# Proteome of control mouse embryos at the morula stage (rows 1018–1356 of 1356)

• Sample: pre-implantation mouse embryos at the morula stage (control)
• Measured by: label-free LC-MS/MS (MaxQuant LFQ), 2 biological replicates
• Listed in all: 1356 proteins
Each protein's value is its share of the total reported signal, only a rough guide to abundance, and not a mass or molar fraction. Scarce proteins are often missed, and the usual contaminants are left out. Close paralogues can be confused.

| Rank | Symbol | Protein | Amount (ppm) |
| --- | --- | --- | --- |
| 1018 | Msh6 | DNA mismatch repair protein Msh6 | 16 |
| 1019 | Timm8a1 | Mitochondrial import inner membrane translocase subunit Tim8 A | 15 |
| 1020 | Apex1 | DNA repair nuclease/redox regulator APEX1 | 15 |
| 1021 | Prkag1 | 5'-AMP-activated protein kinase subunit gamma-1 | 15 |
| 1022 | Rpl10/Rpl10l | Large ribosomal subunit protein uL16 | 15 |
| 1023 | Csde1 | Cold shock domain-containing protein E1 | 15 |
| 1024 | Efl1 | Elongation factor-like GTPase 1 | 15 |
| 1025 | Anxa2 | Annexin A2 | 15 |
| 1026 | Ap2a2 | AP-2 complex subunit alpha-2 | 15 |
| 1027 | Ppp4r1 | Serine/threonine-protein phosphatase 4 regulatory subunit 1 | 15 |
| 1028 | Otud6b | Deubiquitinase OTUD6B | 15 |
| 1029 | Rpl7a | Large ribosomal subunit protein eL8 | 15 |
| 1030 | Csnk2b | Casein kinase II subunit beta | 15 |
| 1031 | Aldh5a1 | Succinate-semialdehyde dehydrogenase, mitochondrial | 15 |
| 1032 | Ndufa12 | NADH dehydrogenase [ubiquinone] 1 alpha subcomplex subunit 12 | 15 |
| 1033 | Nucb1 | Nucleobindin-1 | 15 |
| 1034 | Pls3 | Plastin-3 | 15 |
| 1035 | Sar1a/Sar1b | Small COPII coat GTPase SAR1A | 15 |
| 1036 | Api5 | Apoptosis inhibitor 5 | 15 |
| 1037 | Polr2d | DNA-directed RNA polymerase II subunit RPB4 | 15 |
| 1038 | Map2k4 | Dual specificity mitogen-activated protein kinase kinase 4 | 15 |
| 1039 | Spr | Sepiapterin reductase | 15 |
| 1040 | Rpe | Ribulose-phosphate 3-epimerase | 15 |
| 1041 | Tomm70 | Mitochondrial import receptor subunit TOM70 | 14 |
| 1042 | Nudt4 | Diphosphoinositol polyphosphate phosphohydrolase 2 | 14 |
| 1043 | Hpcal1 | Hippocalcin-like protein 1 | 14 |
| 1044 | Piwil4 | Piwi-like protein 4 | 14 |
| 1045 | Bpnt1 | 3'(2'),5'-bisphosphate nucleotidase 1 | 14 |
| 1046 | Trappc3 | Trafficking protein particle complex subunit 3 | 14 |
| 1047 | Akap8 | A-kinase anchor protein 8 | 14 |
| 1048 | Slc25a35 | Solute carrier family 25 member 35 | 14 |
| 1049 | Eif4e | Eukaryotic translation initiation factor 4E | 14 |
| 1050 | G3bp1 | Ras GTPase-activating protein-binding protein 1 | 14 |
| 1051 | Septin2 | Septin-2 | 14 |
| 1052 | Bcl2l13 | Bcl-2-like protein 13 | 14 |
| 1053 | Iars2 | Isoleucine--tRNA ligase, mitochondrial | 14 |
| 1054 | Pdxp | Chronophin | 14 |
| 1055 | Ap2b1 | AP-2 complex subunit beta | 14 |
| 1056 | Lsm12 | Protein LSM12 | 14 |
| 1057 | Smc2 | Structural maintenance of chromosomes protein 2 | 13 |
| 1058 | Jup | Junction plakoglobin | 13 |
| 1059 | Gulo | L-gulonolactone oxidase | 13 |
| 1060 | Glod4 | Glyoxalase domain-containing protein 4 | 13 |
| 1061 | Rbm3 | RNA-binding protein 3 | 13 |
| 1062 | Zc3h15 | Zinc finger CCCH domain-containing protein 15 | 13 |
| 1063 | Erlin2/Erlin1 | Erlin-2 | 13 |
| 1064 | Psma2 | Proteasome subunit alpha type-2 | 13 |
| 1065 | Mrpl22 | Large ribosomal subunit protein uL22m | 13 |
| 1066 | Pisd | Phosphatidylserine decarboxylase proenzyme, mitochondrial | 13 |
| 1067 | Gfus | GDP-L-fucose synthase | 13 |
| 1068 | Acads | Short-chain specific acyl-CoA dehydrogenase, mitochondrial | 13 |
| 1069 | Cdk5rap2 | CDK5 regulatory subunit-associated protein 2 | 13 |
| 1070 | Ppp6c | Serine/threonine-protein phosphatase 6 catalytic subunit | 13 |
| 1071 | Vamp4 | Vesicle-associated membrane protein 4 | 12 |
| 1072 | Usp48 | Ubiquitin carboxyl-terminal hydrolase 48 | 12 |
| 1073 | Snrpd1 | Small nuclear ribonucleoprotein Sm D1 | 12 |
| 1074 | Mt2 | Metallothionein-2 | 12 |
| 1075 | Brox | BRO1 domain-containing protein BROX | 12 |
| 1076 | Ndufs3 | NADH dehydrogenase [ubiquinone] iron-sulfur protein 3, mitochondrial | 12 |
| 1077 | Ndufa13 | NADH dehydrogenase [ubiquinone] 1 alpha subcomplex subunit 13 | 12 |
| 1078 | Nudt2 | Bis(5'-nucleosyl)-tetraphosphatase [asymmetrical] | 12 |
| 1079 | Kntc1 | Kinetochore-associated protein 1 | 12 |
| 1080 | Snx5 | Sorting nexin-5 | 12 |
| 1081 | Rabggtb | Geranylgeranyl transferase type-2 subunit beta | 12 |
| 1082 | Rpl13a | Large ribosomal subunit protein uL13 | 12 |
| 1083 | Bcl2l14 | Apoptosis facilitator Bcl-2-like protein 14 | 12 |
| 1084 | Ppme1 | Protein phosphatase methylesterase 1 | 12 |
| 1085 | Agps | Alkyldihydroxyacetonephosphate synthase, peroxisomal | 12 |
| 1086 | Ciao1 | Probable cytosolic iron-sulfur protein assembly protein CIAO1 | 12 |
| 1087 | Carm1 | Histone-arginine methyltransferase CARM1 | 12 |
| 1088 | Rfk | Riboflavin kinase | 11 |
| 1089 | Tnpo3 | Transportin-3 | 11 |
| 1090 | Bzw2 | eIF5-mimic protein 1 | 11 |
| 1091 | Racgap1 | Rac GTPase-activating protein 1 | 11 |
| 1092 | Scamp3 | Secretory carrier-associated membrane protein 3 | 11 |
| 1093 | Lactb | Serine beta-lactamase-like protein LACTB, mitochondrial | 11 |
| 1094 | Ndufa4 | Cytochrome c oxidase subunit NDUFA4 | 11 |
| 1095 | Mtmr7 | Phosphatidylinositol-3-phosphate phosphatase MTMR7 | 11 |
| 1096 | RtcA | RNA 3'-terminal phosphate cyclase | 11 |
| 1097 | Ckmt1 | Creatine kinase U-type, mitochondrial | 11 |
| 1098 | Clns1a | Methylosome subunit pICln | 11 |
| 1099 | Zpr1 | Zinc finger protein ZPR1 | 11 |
| 1100 | Ipo4 | Importin-4 | 11 |
| 1101 | Rcc1 | Regulator of chromosome condensation | 11 |
| 1102 | Prmt5 | Protein arginine N-methyltransferase 5 | 11 |
| 1103 | Armc10 | Armadillo repeat-containing protein 10 | 11 |
| 1104 | Eif3m | Eukaryotic translation initiation factor 3 subunit M | 11 |
| 1105 | Syngr1 | Synaptogyrin-1 | 11 |
| 1106 | Ctsc | Dipeptidyl peptidase 1 | 11 |
| 1107 | Uqcrb | Cytochrome b-c1 complex subunit 7 | 11 |
| 1108 | Pitpnb | Phosphatidylinositol transfer protein beta isoform | 11 |
| 1109 | Mob1a/Mob1b | MOB kinase activator 1A | 11 |
| 1110 | Vamp8 | Vesicle-associated membrane protein 8 | 11 |
| 1111 | Acaa2 | 3-ketoacyl-CoA thiolase, mitochondrial | 11 |
| 1112 | Mtco2 | Cytochrome c oxidase subunit 2 | 11 |
| 1113 | Rab18 | Ras-related protein Rab-18 | 11 |
| 1114 | Dtymk | Thymidylate kinase | 11 |
| 1115 | Pdlim1 | PDZ and LIM domain protein 1 | 11 |
| 1116 | Kif5b | Kinesin-1 heavy chain | 11 |
| 1117 | Nploc4 | Nuclear protein localization protein 4 homolog | 11 |
| 1118 | Q91V76 | Ester hydrolase C11orf54 homolog | 11 |
| 1119 | Acadl | Long-chain specific acyl-CoA dehydrogenase, mitochondrial | 11 |
| 1120 | Rpl27a | Large ribosomal subunit protein uL15 | 10 |
| 1121 | Nae1 | NEDD8-activating enzyme E1 regulatory subunit | 10 |
| 1122 | Uck2 | Uridine-cytidine kinase 2 | 10 |
| 1123 | Cenpe | Centromere-associated protein E | 10 |
| 1124 | Renbp | N-acylglucosamine 2-epimerase | 10 |
| 1125 | Tdpoz5 | TD and POZ domain-containing protein 5 | 10 |
| 1126 | Ube2c | Ubiquitin-conjugating enzyme E2 C | 10 |
| 1127 | Cox6b1 | Cytochrome c oxidase subunit 6B1 | 10 |
| 1128 | Mta3/Mta1 | Metastasis-associated protein MTA3 | 10 |
| 1129 | Ppm1g | Protein phosphatase 1G | 10 |
| 1130 | Armc1 | Armadillo repeat-containing protein 1 | 10 |
| 1131 | Hyou1 | Hypoxia up-regulated protein 1 | 9.9 |
| 1132 | Psap | Prosaposin | 9.8 |
| 1133 | Oxsr1 | Serine/threonine-protein kinase OSR1 | 9.8 |
| 1134 | Las1l | Ribosomal biogenesis protein LAS1L | 9.8 |
| 1135 | Ptbp2 | Polypyrimidine tract-binding protein 2 | 9.8 |
| 1136 | H1-1 | Histone H1.1 | 9.8 |
| 1137 | Prpsap2 | Phosphoribosyl pyrophosphate synthase-associated protein 2 | 9.7 |
| 1138 | Zc3hc1 | Zinc finger C3HC-type protein 1 | 9.6 |
| 1139 | Abcf3 | ATP-binding cassette sub-family F member 3 | 9.6 |
| 1140 | Ncstn | Nicastrin | 9.5 |
| 1141 | Rpl8 | Large ribosomal subunit protein uL2 | 9.5 |
| 1142 | Gnpnat1 | Glucosamine 6-phosphate N-acetyltransferase | 9.5 |
| 1143 | Csnk2a2 | Casein kinase II subunit alpha' | 9.5 |
| 1144 | Eci1 | Enoyl-CoA delta isomerase 1, mitochondrial | 9.5 |
| 1145 | Arpc5l | Actin-related protein 2/3 complex subunit 5-like protein | 9.4 |
| 1146 | Got1 | Aspartate aminotransferase, cytoplasmic | 9.4 |
| 1147 | Uchl5 | Ubiquitin carboxyl-terminal hydrolase isozyme L5 | 9.4 |
| 1148 | Rps6 | Small ribosomal subunit protein eS6 | 9.4 |
| 1149 | Myg1 | MYG1 exonuclease | 9.4 |
| 1150 | Chmp4b | Charged multivesicular body protein 4b | 9.4 |
| 1151 | Dnm2 | Dynamin-2 | 9.4 |
| 1152 | Rif1 | Telomere-associated protein RIF1 | 9.3 |
| 1153 | Pgrmc2 | Membrane-associated progesterone receptor component 2 | 9.3 |
| 1154 | Eftud2 | 116 kDa U5 small nuclear ribonucleoprotein component | 9.3 |
| 1155 | Grb2 | Growth factor receptor-bound protein 2 | 9.2 |
| 1156 | Ssr4 | Translocon-associated protein subunit delta | 9.1 |
| 1157 | Pithd1 | PITH domain-containing protein 1 | 9.1 |
| 1158 | Myo5a | Unconventional myosin-Va | 9 |
| 1159 | Myh10 | Myosin-10 | 8.9 |
| 1160 | Fbxw11/Btrc | F-box/WD repeat-containing protein 11 | 8.9 |
| 1161 | Hpdl | 4-hydroxyphenylpyruvate dioxygenase-like protein | 8.9 |
| 1162 | Nufip2 | FMR1-interacting protein NUFIP2 | 8.8 |
| 1163 | Cdipt | CDP-diacylglycerol--inositol 3-phosphatidyltransferase | 8.8 |
| 1164 | Usp28 | Ubiquitin carboxyl-terminal hydrolase 28 | 8.8 |
| 1165 | Dnajc11 | DnaJ homolog subfamily C member 11 | 8.8 |
| 1166 | Mcl1 | Induced myeloid leukemia cell differentiation protein Mcl-1 homolog | 8.7 |
| 1167 | Hspa1l | Heat shock 70 kDa protein 1-like | 8.7 |
| 1168 | Vma22 | Vacuolar ATPase assembly protein VMA22 | 8.7 |
| 1169 | Naa16 | N-alpha-acetyltransferase 16, NatA auxiliary subunit | 8.6 |
| 1170 | Gfm1 | Elongation factor G, mitochondrial | 8.5 |
| 1171 | Coro1b | Coronin-1B | 8.4 |
| 1172 | Dhodh | Dihydroorotate dehydrogenase (quinone), mitochondrial | 8.4 |
| 1173 | Man2c1 | Alpha-mannosidase 2C1 | 8.4 |
| 1174 | Rpl21 | Large ribosomal subunit protein eL21 | 8.4 |
| 1175 | Rps2 | Small ribosomal subunit protein uS5 | 8.4 |
| 1176 | Tmem109 | Voltage-gated monoatomic cation channel TMEM109 | 8.3 |
| 1177 | Rab22a | Ras-related protein Rab-22A | 8.3 |
| 1178 | Kpna4 | Importin subunit alpha-3 | 8.2 |
| 1179 | Aktip | AKT-interacting protein | 8.2 |
| 1180 | Golga2 | Golgin subfamily A member 2 | 8.2 |
| 1181 | Pym1 | Partner of Y14 and mago | 8.2 |
| 1182 | Dhfr | Dihydrofolate reductase | 8.2 |
| 1183 | Ubap2 | Ubiquitin-associated protein 2 | 8.2 |
| 1184 | Nup155 | Nuclear pore complex protein Nup155 | 8.1 |
| 1185 | Parp4 | Protein mono-ADP-ribosyltransferase PARP4 | 8.1 |
| 1186 | RTRAF | RNA transcription, translation and transport factor protein | 8.1 |
| 1187 | Mrto4 | mRNA turnover protein 4 homolog | 8.1 |
| 1188 | Dad1 | Dolichyl-diphosphooligosaccharide--protein glycosyltransferase subunit DAD1 | 8.1 |
| 1189 | Rtn4 | Reticulon-4 | 8.1 |
| 1190 | Thnsl1 | Threonine synthase-like 1 | 8 |
| 1191 | Elavl1 | ELAV-like protein 1 | 7.9 |
| 1192 | Txlna | Alpha-taxilin | 7.9 |
| 1193 | Slc25a1 | Tricarboxylate transport protein, mitochondrial | 7.9 |
| 1194 | Rnmt | mRNA cap guanine-N(7) methyltransferase | 7.9 |
| 1195 | Naxd | ATP-dependent (S)-NAD(P)H-hydrate dehydratase | 7.8 |
| 1196 | Uqcc2 | Ubiquinol-cytochrome c reductase complex assembly factor 2 | 7.8 |
| 1197 | Cstb | Cystatin-B | 7.7 |
| 1198 | Pbdc1 | Protein PBDC1 | 7.7 |
| 1199 | Nle1 | Notchless protein homolog 1 | 7.4 |
| 1200 | Ube2s | Ubiquitin-conjugating enzyme E2 S | 7.4 |
| 1201 | Macf1 | Microtubule-actin cross-linking factor 1, isoforms 1/2/3/4 | 7.2 |
| 1202 | Ndufb8 | NADH dehydrogenase [ubiquinone] 1 beta subcomplex subunit 8, mitochondrial | 7.2 |
| 1203 | Chka | Choline kinase alpha | 7.2 |
| 1204 | Sf3a3 | Splicing factor 3A subunit 3 | 7.2 |
| 1205 | Kpna1 | Importin subunit alpha-5 | 7.2 |
| 1206 | Igf2bp1 | Insulin-like growth factor 2 mRNA-binding protein 1 | 7.2 |
| 1207 | Golph3 | Golgi phosphoprotein 3 | 7.2 |
| 1208 | Hdgf | Hepatoma-derived growth factor | 7.2 |
| 1209 | Sbds | Ribosome maturation protein SBDS | 7 |
| 1210 | Wdr3 | WD repeat-containing protein 3 | 7 |
| 1211 | Rala | Ras-related protein Ral-A | 7 |
| 1212 | Psmd8 | 26S proteasome non-ATPase regulatory subunit 8 | 6.9 |
| 1213 | Lgalsl | Galectin-related protein | 6.9 |
| 1214 | Rbm8a | RNA-binding protein 8A | 6.9 |
| 1215 | Hikeshi | Protein Hikeshi | 6.8 |
| 1216 | Tsn | Translin | 6.8 |
| 1217 | Ppp6r3 | Serine/threonine-protein phosphatase 6 regulatory subunit 3 | 6.7 |
| 1218 | Ndufv1 | NADH dehydrogenase [ubiquinone] flavoprotein 1, mitochondrial | 6.7 |
| 1219 | Ptpa | Serine/threonine-protein phosphatase 2A activator | 6.7 |
| 1220 | Ncbp1 | Nuclear cap-binding protein subunit 1 | 6.7 |
| 1221 | Pmm2 | Phosphomannomutase 2 | 6.6 |
| 1222 | Gstk1 | Glutathione S-transferase kappa 1 | 6.6 |
| 1223 | Flna | Filamin-A | 6.6 |
| 1224 | Ppih | Peptidyl-prolyl cis-trans isomerase H | 6.5 |
| 1225 | Srp68 | Signal recognition particle subunit SRP68 | 6.5 |
| 1226 | Fam114a2 | Protein FAM114A2 | 6.5 |
| 1227 | Stk24 | Serine/threonine-protein kinase 24 | 6.3 |
| 1228 | Pcid2 | PCI domain-containing protein 2 | 6.3 |
| 1229 | Snrpa1 | U2 small nuclear ribonucleoprotein A' | 6.3 |
| 1230 | Rpl32/Rpl32-ps | Large ribosomal subunit protein eL32 | 6.2 |
| 1231 | Cyfip1 | Cytoplasmic FMR1-interacting protein 1 | 6.2 |
| 1232 | Sf3b6 | Splicing factor 3B subunit 6 | 6.1 |
| 1233 | Srprb | Signal recognition particle receptor subunit beta | 6.1 |
| 1234 | Drg2 | Developmentally-regulated GTP-binding protein 2 | 6.1 |
| 1235 | Dmgdh | Dimethylglycine dehydrogenase, mitochondrial | 6 |
| 1236 | Rmdn1 | Regulator of microtubule dynamics protein 1 | 6 |
| 1237 | L2hgdh | L-2-hydroxyglutarate dehydrogenase, mitochondrial | 6 |
| 1238 | Uba3 | NEDD8-activating enzyme E1 catalytic subunit | 6 |
| 1239 | Lrrfip2 | Leucine-rich repeat flightless-interacting protein 2 | 6 |
| 1240 | Tnpo2 | Transportin-2 | 6 |
| 1241 | Rrp1 | Ribosomal RNA processing protein 1 homolog A | 6 |
| 1242 | Twf1 | Twinfilin-1 | 5.9 |
| 1243 | Gpat3 | Glycerol-3-phosphate acyltransferase 3 | 5.9 |
| 1244 | Nup37 | Nucleoporin Nup37 | 5.8 |
| 1245 | Plk1 | Serine/threonine-protein kinase PLK1 | 5.8 |
| 1246 | Rpl38 | Large ribosomal subunit protein eL38 | 5.8 |
| 1247 | Urb1 | Nucleolar pre-ribosomal-associated protein 1 | 5.8 |
| 1248 | Cdc5l | Cell division cycle 5-like protein | 5.7 |
| 1249 | Rbm19 | Probable RNA-binding protein 19 | 5.7 |
| 1250 | Anln | Anillin | 5.7 |
| 1251 | Micu1 | Calcium uptake protein 1, mitochondrial | 5.7 |
| 1252 | Eef1e1 | Eukaryotic translation elongation factor 1 epsilon-1 | 5.6 |
| 1253 | Lrrc57 | Leucine-rich repeat-containing protein 57 | 5.6 |
| 1254 | Ufd1 | Ubiquitin recognition factor in ER-associated degradation protein 1 | 5.5 |
| 1255 | Prkaa1/Prkaa2 | 5'-AMP-activated protein kinase catalytic subunit alpha-1 | 5.5 |
| 1256 | Zfpl1 | Zinc finger protein-like 1 | 5.5 |
| 1257 | Xpo5 | Exportin-5 | 5.4 |
| 1258 | Srsf3 | Serine/arginine-rich splicing factor 3 | 5.4 |
| 1259 | Ap3b1 | AP-3 complex subunit beta-1 | 5.4 |
| 1260 | Cenph | Centromere protein H | 5.4 |
| 1261 | Mlf2 | Myeloid leukemia factor 2 | 5.3 |
| 1262 | Lrrc40 | Leucine-rich repeat-containing protein 40 | 5.3 |
| 1263 | Lsm4 | U6 snRNA-associated Sm-like protein LSm4 | 5.3 |
| 1264 | Mtmr9 | Myotubularin-related protein 9 | 5.3 |
| 1265 | Tmpo | Lamina-associated polypeptide 2, isoforms beta/delta/epsilon/gamma | 5.3 |
| 1266 | Ndufb7 | NADH dehydrogenase [ubiquinone] 1 beta subcomplex subunit 7 | 5.3 |
| 1267 | Dppa2 | Developmental pluripotency-associated protein 2 | 5.2 |
| 1268 | Cast | Calpastatin | 5.2 |
| 1269 | Srrt | Serrate RNA effector molecule homolog | 5.2 |
| 1270 | Aaas | Aladin | 5.1 |
| 1271 | Picalm/Snap91 | Phosphatidylinositol-binding clathrin assembly protein | 5.1 |
| 1272 | Bsg | Basigin | 5.1 |
| 1273 | Mtrex | Exosome RNA helicase MTR4 | 5 |
| 1274 | Fxn | Frataxin, mitochondrial | 5 |
| 1275 | Naxe | NAD(P)H-hydrate epimerase | 4.8 |
| 1276 | Myo1c | Unconventional myosin-Ic | 4.8 |
| 1277 | Higd1a | HIG1 domain family member 1A, mitochondrial | 4.6 |
| 1278 | Rae1 | mRNA export factor | 4.6 |
| 1279 | Pwp2 | Periodic tryptophan protein 2 homolog | 4.6 |
| 1280 | Mtx2 | Metaxin-2 | 4.6 |
| 1281 | Ppp2cb | Serine/threonine-protein phosphatase 2A catalytic subunit beta isoform | 4.6 |
| 1282 | Rpl19 | Large ribosomal subunit protein eL19 | 4.5 |
| 1283 | Pdap1 | 28 kDa heat- and acid-stable phosphoprotein | 4.5 |
| 1284 | Rb1cc1 | RB1-inducible coiled-coil protein 1 | 4.5 |
| 1285 | Rab5b | Ras-related protein Rab-5B | 4.4 |
| 1286 | Cacybp | Calcyclin-binding protein | 4.4 |
| 1287 | Lpcat1 | Lysophosphatidylcholine acyltransferase 1 | 4.3 |
| 1288 | Dnajc15 | DnaJ homolog subfamily C member 15 | 4.3 |
| 1289 | Prc1 | Protein regulator of cytokinesis 1 | 4.2 |
| 1290 | Anp32e | Acidic leucine-rich nuclear phosphoprotein 32 family member E | 4.2 |
| 1291 | Map7 | Ensconsin | 4.2 |
| 1292 | Tbcb | Tubulin-folding cofactor B | 4.1 |
| 1293 | Cldn4 | Claudin-4 | 4.1 |
| 1294 | Nudt21 | Cleavage and polyadenylation specificity factor subunit 5 | 4 |
| 1295 | Znrd2 | Protein ZNRD2 | 4 |
| 1296 | Mrps28 | Small ribosomal subunit protein bS1m | 3.9 |
| 1297 | Stx7 | Syntaxin-7 | 3.8 |
| 1298 | Ranbp2 | E3 SUMO-protein ligase RanBP2 | 3.8 |
| 1299 | Osbpl8 | Oxysterol-binding protein-related protein 8 | 3.7 |
| 1300 | Actl6a | Actin-like protein 6A | 3.6 |
| 1301 | Eed | Polycomb protein EED | 3.6 |
| 1302 | Syap1 | Synapse-associated protein 1 | 3.6 |
| 1303 | Trip12 | E3 ubiquitin-protein ligase TRIP12 | 3.6 |
| 1304 | Arf6 | ADP-ribosylation factor 6 | 3.6 |
| 1305 | Calcoco1 | Calcium-binding and coiled-coil domain-containing protein 1 | 3.6 |
| 1306 | Hscb | Iron-sulfur cluster co-chaperone protein HscB | 3.4 |
| 1307 | Prkar1a | cAMP-dependent protein kinase type I-alpha regulatory subunit | 3.3 |
| 1308 | Ndufa8 | NADH dehydrogenase [ubiquinone] 1 alpha subcomplex subunit 8 | 3.3 |
| 1309 | Hnrnpa0 | Heterogeneous nuclear ribonucleoprotein A0 | 3.2 |
| 1310 | Rapgef2 | Rap guanine nucleotide exchange factor 2 | 3.2 |
| 1311 | Yme1l1 | ATP-dependent zinc metalloprotease YME1L1 | 3 |
| 1312 | Sf1 | Splicing factor 1 | 3 |
| 1313 | Coa7 | Cytochrome c oxidase assembly factor 7 | 3 |
| 1314 | Pank3 | Pantothenate kinase 3 | 2.9 |
| 1315 | Cyth2/Cyth1/Cyth3 | Cytohesin-2 | 2.9 |
| 1316 | Dnajc2 | DnaJ homolog subfamily C member 2 | 2.8 |
| 1317 | Tomm22 | Mitochondrial import receptor subunit TOM22 homolog | 2.8 |
| 1318 | Elac2 | Zinc phosphodiesterase ELAC protein 2 | 2.6 |
| 1319 | Ppp4c | Serine/threonine-protein phosphatase 4 catalytic subunit | 2.6 |
| 1320 | Kyat3 | Kynurenine--oxoglutarate transaminase 3 | 2.6 |
| 1321 | Supt6h | Transcription elongation factor SPT6 | 2.6 |
| 1322 | Lig3 | DNA ligase 3 | 2.5 |
| 1323 | Ovgp1 | Oviduct-specific glycoprotein | 2.5 |
| 1324 | Nup160 | Nuclear pore complex protein Nup160 | 2.5 |
| 1325 | Rars2 | Probable arginine--tRNA ligase, mitochondrial | 2.5 |
| 1326 | Prpsap1 | Phosphoribosyl pyrophosphate synthase-associated protein 1 | 2.3 |
| 1327 | Ezh2 | Histone-lysine N-methyltransferase EZH2 | 2.3 |
| 1328 | Mtarc2 | Mitochondrial amidoxime reducing component 2 | 2.3 |
| 1329 | Ssr3 | Translocon-associated protein subunit gamma | 2.3 |
| 1330 | Acsf2 | Medium-chain acyl-CoA ligase ACSF2, mitochondrial | 2.2 |
| 1331 | Rnf20/Rnf40 | E3 ubiquitin-protein ligase BRE1A | 2.2 |
| 1332 | Sardh | Sarcosine dehydrogenase, mitochondrial | 2.2 |
| 1333 | Nudt3 | Diphosphoinositol polyphosphate phosphohydrolase 1 | 2.2 |
| 1334 | Leo1 | RNA polymerase-associated protein LEO1 | 2 |
| 1335 | Abhd10 | Palmitoyl-protein thioesterase ABHD10, mitochondrial | 2 |
| 1336 | Pbk | Lymphokine-activated killer T-cell-originated protein kinase | 1.9 |
| 1337 | Psmd10 | 26S proteasome non-ATPase regulatory subunit 10 | 1.9 |
| 1338 | Fhip1a | FHF complex subunit HOOK-interacting protein 1A | 1.8 |
| 1339 | Baz1a | Bromodomain adjacent to zinc finger domain protein 1A | 1.8 |
| 1340 | Clpp | ATP-dependent Clp protease proteolytic subunit, mitochondrial | 1.6 |
| 1341 | Spcs2 | Signal peptidase complex subunit 2 | 1.5 |
| 1342 | Pde6d | Retinal rod rhodopsin-sensitive cGMP 3',5'-cyclic phosphodiesterase subunit delta | 1.3 |
| 1343 | Hcfc1 | Host cell factor 1 | 1.3 |
| 1344 | Ndufaf5 | Arginine-hydroxylase NDUFAF5, mitochondrial | 1.3 |
| 1345 | Pdcd11 | Protein RRP5 homolog | 1.3 |
| 1346 | Vps52 | Vacuolar protein sorting-associated protein 52 homolog | 1.2 |
| 1347 | Gtf2e1 | General transcription factor IIE subunit 1 | 1.2 |
| 1348 | Cdc73 | Parafibromin | 1.2 |
| 1349 | Cdk7 | Cyclin-dependent kinase 7 | 1.1 |
| 1350 | Hspa14 | Heat shock 70 kDa protein 14 | 0.97 |
| 1351 | Wdr75 | WD repeat-containing protein 75 | 0.92 |
| 1352 | Nup133 | Nuclear pore complex protein Nup133 | 0.87 |
| 1353 | Uggt1 | UDP-glucose:glycoprotein glucosyltransferase 1 | 0.84 |
| 1354 | Pcyt1a/Pcyt1b | Choline-phosphate cytidylyltransferase A | 0.82 |
| 1355 | Gcn1 | Stalled ribosome sensor GCN1 | 0.79 |
| 1356 | Cnot10 | CCR4-NOT transcription complex subunit 10 | 0.72 |